# Mus musculus Haus3 – HAUS augmin-like complex subunit 3

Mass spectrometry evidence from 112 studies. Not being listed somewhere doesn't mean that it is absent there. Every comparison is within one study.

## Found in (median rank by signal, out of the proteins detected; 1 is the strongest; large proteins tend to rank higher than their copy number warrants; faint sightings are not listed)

- N9 microglia [rank 1600 of 6300 (1 study)]
- IMG microglial cells [rank 1900 of 8100 (1 study)]
- NSC-34 cells [rank 1800 of 6300 (1 study)]
- B16-F10 cells [rank 2000 of 7400 (1 study)]
- MH22a cells [rank 1900 of 6300 (1 study)]
- reticulocytes [rank 1300 of 2700 (1 study)]
- oocytes [rank 1700 of 3700 (1 study)]
- embryo head [rank 2600 of 7400 (1 study)]
- spermatocytes [rank 2500 of 7000 (1 study)]
- mini-oocytes [rank 2400 of 6000 (1 study)]
- full-grown oocytes [rank 2000 of 3800 (2 studies, 1900 to 2100)]
- somites [rank 2800 of 7500 (1 study)]
- anterior presomitic mesoderm [rank 2800 of 7500 (1 study)]
- ML-1 cells [rank 2800 of 7000 (1 study)]
- lymph node T cells [rank 2800 of 7000 (1 study)]
- hematopoietic progenitor cells [rank 2800 of 6600 (1 study)]
- posterior presomitic mesoderm [rank 3000 of 7400 (1 study)]
- cortical astrocytes [rank 2800 of 6500 (1 study)]
- LLC cells [rank 2600 of 5500 (1 study)]
- tenocytes [rank 2800 of 6200 (1 study)]
- pluripotent stem cells [rank 3000 of 7000 (1 study)]
- blood progenitor cells [rank 3300 of 8300 (1 study)]
- embryonic stem cells [rank 2700 of 5300 (20 studies, middle half 2300 to 3100)]
- Th2 cells [rank 3200 of 7200 (2 studies, 1700 to 4700)]
- spinal cord neural stem cells [rank 2900 of 5400 (1 study)]
- retinal progenitor cells [rank 2700 of 4700 (1 study)]
- bone marrow-derived macrophages [rank 3300 of 7000 (2 studies, 3000 to 3600)]
- embryonic fibroblasts [rank 3300 of 6800 (11 studies, middle half 2600 to 3600)]
- B cells [rank 3500 of 6800 (2 studies, 3100 to 3900)]
- spermatogonia [rank 3600 of 7300 (1 study)]
- B16 cells [rank 3200 of 5600 (1 study)]
- T cells [rank 3500 of 6800 (2 studies, 3400 to 3600)]
- Ba/F3 cells [rank 3200 of 5700 (1 study)]
- gastruloids [rank 3100 of 5000 (1 study)]
- Neuro-2a cells [rank 3700 of 7200 (2 studies, 2900 to 4500)]
- CD4+ T cells [rank 3500 of 6600 (6 studies, 3100 to 4600)]
- MIN6 cells [rank 4000 of 8300 (1 study)]
- bone marrow pro/pre-B cells [rank 2900 of 4200 (1 study)]
- embryo [rank 3400 of 5700 (1 study)]
- activated splenocytes [rank 3200 of 5000 (1 study)]
- immortalized bone marrow-derived macrophages [rank 3000 of 4400 (1 study)]
- CD8+ T cells [rank 3800 of 7000 (8 studies, middle half 3500 to 4400)]
- MII oocytes [rank 3300 of 5200 (2 studies, 3200 to 3500)]
- head [rank 3500 of 5800 (1 study)]
- cytotoxic T cells [rank 3800 of 6700 (4 studies, 2700 to 4100)]
- activated B cells [rank 4100 of 7800 (2 studies, 3700 to 4600)]
- Hepa 1-6 cells [rank 3700 of 6100 (2 studies, 3100 to 4300)]
- NIH-3T3 cells [rank 4000 of 6800 (2 studies, 3600 to 4400)]
- E0771 cells [rank 3800 of 6000 (1 study)]
- round spermatids [rank 4200 of 7000 (1 study)]
- BV-2 cells [rank 4500 of 8100 (1 study)]
- cancer-associated fibroblasts [rank 3700 of 5500 (1 study)]
- MutuDC cells [rank 4100 of 6400 (1 study)]
- spinal cord stem cell cultures [rank 4600 of 7700 (1 study)]
- C2C12 cells [rank 4500 of 7200 (1 study)]
- colon epithelial cells [rank 4600 of 7700 (1 study)]
- γδT17 cells [rank 4200 of 6100 (1 study)]
- testis [rank 5100 of 8900 (2 studies, 4100 to 6100)]
- fibroblasts [rank 4800 of 7900 (1 study)]
- spleen [rank 5100 of 8700 (2 studies, 4100 to 6200)]
- colon [rank 5900 of 9400 (2 studies, 5300 to 6500)]
- spinal cord macrophages [rank 5800 of 8400 (1 study)]
- hepatoma cells [rank 5900 of 8600 (1 study)]

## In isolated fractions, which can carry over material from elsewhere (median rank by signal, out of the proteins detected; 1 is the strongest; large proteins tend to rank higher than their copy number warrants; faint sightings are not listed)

- embryonic stem cells, chromatin [rank 1300 of 7900 (1 study)]
- bone marrow, membranes [rank 2600 of 8900 (1 study)]

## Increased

- B cells purified from lymph nodes of adult C57BL/6 mice; anti-IgM + anti-CD40 (40 h) vs naive: 1.7x (n=3)
- CD8+ T cells from wild-type mice; CD3/CD28 stimulation for 48 h vs not stimulated, Foxk1 knockout: 1.7x (n=4)
- livers of adult female mice after 24 h fasting; hepatocyte Tsc1 knockout with RagA GTP vs wild type: 1.5x (n=4)

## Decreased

- primary B cells from mouse lymph nodes; activated vs naive: 2.9x (n=3)
- B cells purified from lymph nodes of adult C57BL/6 mice; anti-CD40 (40 h) vs naive: 1.6x (n=3)
- membrane fraction of bone marrow cells from INR leukemic mice co-cultured with bone marrow endothelial cells; Compound 27 Elovl1 inhibitor (7 days) vs vehicle: 2.5x (n=3)
- mouse embryonic stem cell-derived gastruloids; 72 h vs 0 h: 1.6x (n=3)
- mouse embryonic stem cell-derived gastruloids; 96 h vs 0 h: 1.6x (n=3)
- J774.2 mouse macrophage cells; Mycobacterium tuberculosis infection (MOI 5, 24 h) vs uninfected: 4.8x (n=3)
- cultured primary mouse mast cells; IgE and IL-4 vs untreated: quantified only in untreated (n=4)
- cultured primary mouse mast cells; IL-4 and IL-33 vs untreated: 1.6x (n=4)
- cultured primary mouse mast cells; IgE, IL-4 and IL-33 vs untreated: 2.5x (n=4)
- mouse embryonic fibroblast (MEF) cells; osmotic stress (sucrose 450 mosm/L, 24 h) vs control medium, both Bpgm knockdown: 1.9x (n=5)
- spleen of C57BL/6J mice; 4 weeks vs 1 week of age: 1.5x (n=10)